**Glycine max LOC100819264, D-3-phosphoglycerate dehydrogenase**

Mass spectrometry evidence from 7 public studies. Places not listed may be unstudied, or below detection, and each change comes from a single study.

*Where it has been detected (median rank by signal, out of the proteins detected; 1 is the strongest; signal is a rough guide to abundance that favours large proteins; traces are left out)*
root [#220 of 5500 (1 study)]
radicle [#260 of 3100 (1 study)]
alternative protein food [#670 of 4300 (1 study)]
leaf [#460 of 1900 (3 studies, 360 to 570)]
seed [#820 of 3500 (1 study)]